# Homo sapiens SAA2 (Serum amyloid A-2 protein)

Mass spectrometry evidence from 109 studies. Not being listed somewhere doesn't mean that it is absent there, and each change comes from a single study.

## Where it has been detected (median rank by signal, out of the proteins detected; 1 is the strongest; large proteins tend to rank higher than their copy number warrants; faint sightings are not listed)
• blood plasma (Homo sapiens with Severe acute respiratory syndrome coronavirus 2) | no. 68 of 290 (1 study)
• kidney perfusate | no. 82 of 310 (1 study)
• drain fluid | no. 190 of 1500 (1 study)
• blood serum | no. 110 of 450 (9 studies, middle half 75 to 170)
• blood plasma | no. 130 of 330 (31 studies, middle half 54 to 180)
• carotid artery | no. 150 of 370 (1 study)
• sonicate fluid | no. 370 of 1000 (1 study)
• skull | no. 690 of 3300 (1 study)
• meninges | no. 780 of 3100 (1 study)
• hepatocyte spheroids | no. 840 of 3700 (1 study)
• right ventricle myocardium | no. 720 of 2600 (1 study)
• hepatocytes | no. 1000 of 5100 (3 studies, 660 to 1600)
• synovial fluid | no. 320 of 490 (1 study)
• kidney cortex | no. 1300 of 6200 (1 study)
• saliva | no. 470 of 790 (1 study)
• temporal lobe | no. 1200 of 3800 (1 study)
• thoracic aorta | no. 2000 of 6800 (1 study)
• tear fluid | no. 1200 of 2400 (2 studies, 670 to 1800)
• intestine | no. 1200 of 2200 (1 study)
• liver spheroids | no. 990 of 1500 (1 study)
• A431 cells | no. 2400 of 7900 (1 study)
• infrarenal aorta | no. 1300 of 2300 (1 study)
• skin organoid epidermis | no. 2400 of 7100 (1 study)
• ovary | no. 1300 of 2300 (1 study)
• liver | no. 2200 of 5600 (5 studies, 320 to 4800)
• bronchoalveolar lavage fluid | no. 1300 of 2000 (3 studies, 510 to 3000)
• uterine fluid | no. 1500 of 2400 (1 study)
• femoral artery | no. 1800 of 3600 (1 study)
• kidney | no. 2500 of 6400 (1 study)
• left ventricle | no. 2200 of 4300 (3 studies, 1400 to 3800)
• frontal cortex | no. 2100 of 3700 (1 study)
• head and neck squamous cell carcinoma tumor | no. 3300 of 9200 (1 study)
• heart left ventricle | no. 3200 of 5500 (3 studies, 920 to 3400)
• ovarian tumor | no. 4200 of 8900 (1 study)
• MDA-MB-231 cells | no. 4000 of 6400 (3 studies, 2200 to 4900)
• pancreatic islets | no. 4300 of 6900 (1 study)
• exocrine pancreas | no. 4400 of 6700 (1 study)

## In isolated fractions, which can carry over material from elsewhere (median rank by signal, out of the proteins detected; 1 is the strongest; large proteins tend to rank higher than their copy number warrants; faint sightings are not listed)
• blood plasma, extracellular vesicles (Homo sapiens with Leishmania infantum) | no. 26 of 300 (1 study)
• blood plasma, HDL | no. 25 of 200 (1 study)
• kidney machine perfusate, depleted of abundant proteins | no. 44 of 600 (1 study)
• blood plasma, bead-enriched proteins | no. 38 of 240 (1 study)
• blood plasma, depleted of abundant proteins | no. 110 of 1000 (7 studies, 71 to 530)
• blood serum, depleted of abundant proteins | no. 250 of 1000 (2 studies, 200 to 310)
• ascites, extracellular vesicles | no. 310 of 1500 (1 study)
• bronchial epithelial cells, mucus | no. 710 of 4000 (1 study)
• nasal epithelial cells, mucus | no. 720 of 4000 (1 study)

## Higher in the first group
• blood plasma proteins enriched on silica beads from COVID-19 patients; acute-phase COVID-19 vs recovery phase: 6.7× (n=16)
• blood plasma of children, depleted of 12 abundant proteins; bacterial infection vs viral infection: 11× (n=38)
• blood plasma of children; MIS-C acute stage vs febrile viral infection: 18× (n=16)
• blood plasma from adult human patients with a rare dermatological genetic disease vs blood plasma from adult human control patients; rare dermatological genetic disease patients vs control patients: 95× (n=5)
• abundant-protein-depleted blood plasma from patients with acute decompensation of cirrhosis; 30-day non-survivors vs survivors, baseline plasma in acute decompensation of cirrhosis: 3.9× (n=50)
• blood plasma of adult humans; subacute spinal cord injury vs uninjured: 5.3× (n=15)
• low molecular weight protein fraction of human serum; gastric carcinoma after surgery vs healthy controls: 60× (n=13)
• low molecular weight protein fraction of human serum; after surgery vs before surgery in gastric carcinoma patients: 35× (n=13)
• high-abundance-protein-depleted serum from adult humans; COVID-19 patients vs healthy controls: 1.3× (n=7)
• serum from mothers in a mother-infant cohort; delivery vs third trimester of pregnancy: 82× (n=22)
• serum of patients undergoing elective major surgery; first postoperative day vs before surgery: 71× (n=20)
• extracellular vesicles isolated from human serum; tuberculosis at diagnosis vs the same cases at baseline: 3.5× (n=16)
• human HCC827 lung adenocarcinoma cells; gefitinib-resistant HCC827/GR vs parental HCC827: 1.6× (n=3)
• human iPSC-derived cardiomyocytes; day 60 vs day 5 of maturation, cTnC D65A mutant: 6.3× (n=3)
• human Ff-I01 iPSCs differentiated into hepatocyte-like cells in 2D culture; day 17 of differentiation vs day 0 iPSCs: 5.8× (n=2)
• human Ff-I01 iPSCs differentiated into hepatocyte-like cells in 2D culture; day 21 of differentiation vs day 0 iPSCs: 61× (n=3)
• serum-free culture medium of human MDA-MB-231 breast cancer cells; palbociclib (7 days) vs DMSO: 1.6× (n=3)
• sonicate fluid from arthroplasty components removed at revision surgery from people; periprosthetic joint infection vs non-infectious arthroplasty failure: 5.9× (n=24)

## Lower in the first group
• plasma-derived extracellular vesicles from patients with visceral leishmaniasis; 1 month after liposomal amphotericin B treatment vs active disease before treatment: 7.6× (n=3, technical repeats)
• plasma-derived extracellular vesicles from patients with visceral leishmaniasis; 3 months after liposomal amphotericin B treatment vs active disease before treatment: 12× (n=3, technical repeats)
• serum of adults hospitalized with severe COVID-19; second vs first blood sample during COVID-19 hospitalization: 4.4× (n=27)
• serum of adults hospitalized with severe COVID-19; third vs first blood sample during COVID-19 hospitalization: 3.3× (n=23)
• serum from human adults depleted of abundant proteins; 4 months after COVID-19 vs acute phase: 37× (n=16)
• culture medium of differentiated human HepaRG cells; 10 µM tebufenpyrad vs DMSO solvent control, 4 h: 8.1× (n=3)
• culture medium of differentiated human HepaRG cells; 10 µM tebufenpyrad vs DMSO solvent control, 8 h: 1.9× (n=3)
• culture medium of differentiated human HepaRG cells; 10 µM tebufenpyrad vs DMSO solvent control, 24 h: 6.1× (n=3)
• primary human hepatocytes in culture; interleukin-6 plus diclofenac vs interleukin-6 alone (6 h): 1.9× (n=3)
• right ventricular myocardium of human hearts; HFrEF without right ventricular dysfunction vs non-failing donor hearts: quantified only in Control (n=10)
• right ventricular myocardium of human hearts; HFrEF with right ventricular dysfunction vs non-failing donor hearts: quantified only in Control (n=10)

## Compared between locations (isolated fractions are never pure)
• Homo sapiens; liver sinusoidal endothelial cells vs hepatocytes: quantified only in Hepatocytes (n=3)